Nebulin (neb), Danio rerio

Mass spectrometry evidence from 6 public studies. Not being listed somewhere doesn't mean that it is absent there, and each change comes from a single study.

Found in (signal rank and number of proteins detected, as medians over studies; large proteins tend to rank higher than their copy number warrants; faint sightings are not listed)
  larva	#10 of 3700 (2 studies, 4 to 17)
  larval trunk	#59 of 5700 (1 study)
  atrium	#1400 of 5300 (1 study)
  eye	#1600 of 2700 (1 study)
  ventricle	#3500 of 5000 (1 study)

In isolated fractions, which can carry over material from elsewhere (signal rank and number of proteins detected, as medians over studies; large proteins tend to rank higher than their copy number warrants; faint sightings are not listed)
  skeletal muscle, mitochondria	#8 of 1100 (1 study)